Phosphoacetylglucosamine mutase (Pgm3), Rattus norvegicus

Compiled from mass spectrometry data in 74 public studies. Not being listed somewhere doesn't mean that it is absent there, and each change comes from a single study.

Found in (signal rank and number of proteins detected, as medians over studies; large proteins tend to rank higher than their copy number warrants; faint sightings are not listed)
* medial amygdala [#100 of 4500 (1 study)]
* neocortex [#200 of 3300 (1 study)]
* kidney tubules [#390 of 5900 (1 study)]
* glomerulus [#440 of 6200 (1 study)]
* colon [#260 of 1800 (1 study)]
* oligodendrocyte precursor cells [#530 of 3400 (1 study)]
* cerebellar white matter [#700 of 4900 (1 study)]
* cerebellum molecular layer [#740 of 5100 (1 study)]
* neurointermediate lobe of pituitary [#900 of 7400 (2 studies, 840 to 960)]
* trigeminal ganglion [#730 of 4800 (1 study)]
* ependymal cells [#380 of 1100 (1 study)]
* cardiac fibroblasts [#600 of 2800 (1 study)]
* frontal cortex [#1000 of 5800 (2 studies, 830 to 1200)]
* cortical neurons [#770 of 3300 (2 studies, 560 to 980)]
* nucleus accumbens [#1000 of 5900 (2 studies, 910 to 1200)]
* cardiomyocytes [#870 of 4000 (3 studies, 870 to 1600)]
* NR8383 cells [#1100 of 6000 (1 study)]
* lung [#1300 of 7600 (2 studies, 1200 to 1300)]
* astrocytes [#900 of 3700 (1 study)]
* urine [#640 of 1900 (1 study)]
* hippocampus [#1000 of 4600 (8 studies, middle half 590 to 1200)]
* ovary [#830 of 2400 (1 study)]
* right atrium [#1300 of 5700 (1 study)]
* skin [#490 of 780 (1 study)]
* left atrium [#1300 of 5600 (1 study)]
* brain [#1000 of 3300 (5 studies, 620 to 1500)]
* cultured neuronal cells [#1500 of 6300 (1 study)]
* kidney [#1500 of 6200 (4 studies, 780 to 1600)]
* prostate [#1200 of 3900 (1 study)]
* cochlea [#860 of 2000 (1 study)]
* primitive heart tube [#1700 of 7100 (1 study)]
* cerebrospinal fluid [#630 of 990 (1 study)]
* medial prefrontal cortex [#1400 of 4500 (1 study)]
* spermatocytes [#1400 of 4300 (1 study)]
* Sertoli cells [#1400 of 4400 (1 study)]
* liver [#1300 of 3700 (7 studies, 280 to 2000)]
* spinal cord [#1700 of 6700 (2 studies, 1000 to 2400)]
* bronchoalveolar lavage fluid [#720 of 1100 (1 study)]
* spermatids [#1400 of 4200 (1 study)]
* testis [#1700 of 5600 (1 study)]
* PC12 cells [#1400 of 3700 (2 studies, 950 to 1900)]
* spinal dorsal horn [#960 of 1700 (1 study)]
* submandibular gland [#1600 of 4700 (1 study)]
* INS-1E cells [#2400 of 10000 (1 study)]
* visual cortex [#1100 of 1900 (1 study)]
* RCS cells [#1400 of 3400 (1 study)]
* bone marrow mesenchymal stromal cells [#2100 of 7300 (1 study)]
* cardiomyocyte-neuron co-culture [#1300 of 2500 (1 study)]
* heart primordium [#2300 of 7200 (1 study)]
* cerebral cortex [#1700 of 3900 (1 study)]
* left ventricle [#2000 of 5400 (1 study)]
* right ventricle [#2000 of 5300 (1 study)]
* INS-1 cells [#2100 of 5000 (1 study)]
* skeletal muscle [#1900 of 3400 (1 study)]
* heart [#2200 of 4600 (5 studies, 1600 to 2700)]
* thymus [#2100 of 3800 (1 study)]
* heart left ventricle [#2200 of 3400 (1 study)]

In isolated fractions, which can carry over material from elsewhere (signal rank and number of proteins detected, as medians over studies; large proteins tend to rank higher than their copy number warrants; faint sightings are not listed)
* cultured neuronal cells, culture medium [#310 of 2900 (1 study)]
* hippocampus, synaptoneurosomes [#640 of 3800 (1 study)]
* INS-1E cells, cytoplasm [#1200 of 6800 (1 study)]
* frontal cortex, synaptosomes [#1300 of 6700 (1 study)]
* L6 myoblasts, membranes [#1200 of 6200 (1 study)]

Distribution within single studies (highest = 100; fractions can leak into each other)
* right atrium 100, left atrium 92, right ventricle 51, left ventricle 50
* kidney 100, lung 38, testis 31, skeletal muscle 21
* fractions of INS-1E cells: cytoplasm 100, whole 34, nucleus 2, membranes 1

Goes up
* membrane-enriched fraction of rat L6 myoblast cell line differentiated into myotubes | 3 days of differentiation vs undifferentiated myoblasts | 1.7-fold (n=3)
* membrane-enriched fraction of rat L6 myoblast cell line differentiated into myotubes | 7-day myotubes vs undifferentiated myoblasts | 2.2-fold (n=3)

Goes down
* colonic epithelial cells isolated from male Wistar Munich rats | bile acid diet (1% w/w, 10 days) vs control diet | 1.4-fold (n=5)

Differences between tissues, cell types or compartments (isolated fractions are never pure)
* Rattus norvegicus | cardiac fibroblasts vs cardiomyocytes | 1.5-fold higher (n=3)
* Rattus norvegicus INS-1E cells | cytoplasm vs total lysate | 2.3-fold higher (n=3)
* Rattus norvegicus INS-1E cells | membrane fraction vs total lysate | 28-fold lower (n=3)
* Rattus norvegicus INS-1E cells | nucleus vs total lysate | 17-fold lower (n=3)
* heart tissue of rats | left atrium vs left ventricle | 1.8-fold higher (n=3)
* Rattus norvegicus | lung vs kidney | 2.8-fold lower (n=4)
* heart tissue of rats | right atrium vs right ventricle | 2-fold higher (n=3)
* Rattus norvegicus | leg muscle vs kidney | 4.2-fold lower (n=4)
* Rattus norvegicus | testis vs kidney | 3.1-fold lower (n=4)

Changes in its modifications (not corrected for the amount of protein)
* S64 phosphorylation (B2RYN0): differentiated rat L6 myotubes | aripiprazole vs untreated | 2.2-fold higher (n=4)
* S64 phosphorylation (B2RYN0): differentiated rat L6 myotubes | thapsigargin vs untreated | 3-fold higher (n=4)
* S64 phosphorylation (B2RYN0): differentiated rat L6 myotubes | heat stress vs untreated | 3.7-fold higher (n=4)
* S64 phosphorylation (B2RYN0): differentiated rat L6 myotubes | hyperosmotic stress vs untreated | 2.8-fold higher (n=3)